# Secreted proteins in culture supernatant of Pseudomonas aeruginosa cystic fibrosis isolate AUS 531 grown in LB

AUS 531 is a Pseudomonas aeruginosa isolate from a cystic fibrosis patient. It belongs to the international epidemic clone ST274-CC274. After overnight growth in LB broth, the cultures were filtered to remove cells, and the proteins left in the medium were precipitated and identified. Its main exoproteases, the elastase LasB and the staphylolytic protease LasA, are usually controlled by quorum sensing and act as shared 'public goods' that non-producing cheater mutants can exploit. In this isolate, however, the non-producers did not arise as lasR mutants, and lasR and rhlR expression was unchanged in the non-producer.

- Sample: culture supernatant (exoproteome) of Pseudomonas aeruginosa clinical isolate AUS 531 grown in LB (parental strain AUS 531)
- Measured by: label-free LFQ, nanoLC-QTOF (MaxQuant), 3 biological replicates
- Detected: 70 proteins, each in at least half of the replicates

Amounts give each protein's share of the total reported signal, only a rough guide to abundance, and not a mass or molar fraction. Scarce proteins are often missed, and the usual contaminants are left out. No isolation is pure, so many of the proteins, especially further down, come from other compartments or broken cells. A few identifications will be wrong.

1. cbpD Chitin-binding protein CbpD	26%
2. fliD B-type flagellar hook-associated protein 2	19%
3. fliC B-type flagellin	7.5%
4. lasA Protease LasA	7.2%
5. ampDh3 N-acetylmuramoyl-L-alanine amidase	6.8%
6. lasB Elastase	3.6%
7. PA4625 Filamentous haemagglutinin FhaB/tRNA nuclease CdiA-like TPS domain-containing protein	2.9%
8. trxA Thioredoxin	2%
9. oprG Outer membrane protein OprG	1.9%
10. chiC chitinase	1.8%
11. impA Immunomodulating metalloprotease	1.4%
12. PA1579 Uncharacterized protein PA1579	1.2%
13. PA5046 Malic enzyme	1.1%
14. fusA Elongation factor G 1	1.1%
15. flgK Flagellar hook-associated protein 1	0.94%
16. dsbA Thiol:disulfide interchange protein DsbA	0.9%
17. groEL Chaperonin GroEL	0.82%
18. oprF Outer membrane porin F	0.8%
19. katA Catalase A	0.74%
20. PA2331 Carboxymuconolactone decarboxylase-like domain-containing protein	0.71%
21. atpD ATP synthase subunit beta	0.57%
22. azu Azurin	0.54%
23. glcB Malate synthase G	0.53%
24. PA0962 Probable dna-binding stress protein	0.51%
25. atoB Acetyl-CoA acetyltransferase	0.46%
26. fahA fumarylacetoacetase	0.45%
27. fabB 3-oxoacyl-[acyl-carrier-protein] synthase 1	0.44%
28. hfq RNA-binding protein Hfq	0.43%
29. PA3123 RidA family protein	0.4%
30. pnp Polyribonucleotide nucleotidyltransferase	0.4%
31. ahcY Adenosylhomocysteinase	0.4%
32. lpdG Dihydrolipoyl dehydrogenase	0.37%
33. PA3836 ABC transporter substrate-binding protein	0.36%
34. PA5435 Probable transcarboxylase subunit	0.35%
35. groES Co-chaperonin GroES	0.32%
36. atpA ATP synthase subunit alpha	0.31%
37. lon Lon protease	0.31%
38. asd Aspartate-semialdehyde dehydrogenase	0.31%
39. tufA Elongation factor Tu	0.29%
40. ileS Isoleucine--tRNA ligase	0.29%
41. pckA Phosphoenolpyruvate carboxykinase (ATP)	0.28%
42. lap Aminopeptidase	0.27%
43. sucB Dihydrolipoyllysine-residue succinyltransferase component of 2-oxoglutarate dehydrogenase complex	0.27%
44. PA3698 Lipoprotein	0.26%
45. fabY Beta-ketoacyl-[acyl-carrier-protein] synthase FabY	0.26%
46. pykA Pyruvate kinase	0.22%
47. flgE Flagellar hook protein FlgE	0.21%
48. fptA Fe(3+)-pyochelin receptor	0.18%, found in 2 of 3
49. glnK Nitrogen regulatory protein P-II 2	0.17%
50. PA2553 Probable acyl-CoA thiolase	0.16%
51. prlC oligopeptidase A	0.15%, found in 2 of 3
52. PA4431 Ubiquinol-cytochrome c reductase iron-sulfur subunit	0.15%
53. rpoB DNA-directed RNA polymerase subunit beta	0.13%
54. P Amino acid (Lysine/arginine/ornithine/histidine/octopine) ABC transporter periplasmic binding protein	0.1%
55. PA2451 Esterase	0.099%
56. estA Esterase EstA	0.089%, found in 2 of 3
57. PA3931 Methionine ABC transporter substrate-binding protein	0.085%, found in 2 of 3
58. nirN Dihydro-heme d1 dehydrogenase	0.084%, found in 2 of 3
59. PA2760 Probable outer membrane protein	0.074%
60. gltX Glutamate--tRNA ligase	0.071%
61. PA5505 Probable TonB-dependent receptor	0.067%
62. gpmI 2,3-bisphosphoglycerate-independent phosphoglycerate mutase	0.067%, found in 2 of 3
63. pepN Aminopeptidase N	0.064%
64. PA1093 Flagellar protein FlaG	0.062%
65. PA1342 L-glutamate/L-aspartate-binding protein	0.037%, found in 2 of 3
66. icd Isocitrate dehydrogenase	0.031%
67. rpoD RNA polymerase sigma factor RpoD	0.027%, found in 2 of 3
68. sucD Succinate--CoA ligase [ADP-forming] subunit alpha	0.024%, found in 2 of 3
69. PA0505 Pyrroloquinoline quinone biosynthesis protein PqqE	0.021%, found in 2 of 3
70. dnaK Chaperone protein DnaK	0.016%, found in 2 of 3

Values are each protein's share of the total signal, not absolute amounts. Among the most abundant proteins are classic secreted factors: the chitin-binding protein CbpD, the flagellar cap FliD and flagellin FliC, LasA, LasB, chitinase ChiC and the immunomodulating metalloprotease ImpA. Cytoplasmic proteins such as elongation factor G, GroEL and ATP synthase subunits also appear at lower intensity. They probably come from cell lysis or membrane vesicles rather than active secretion.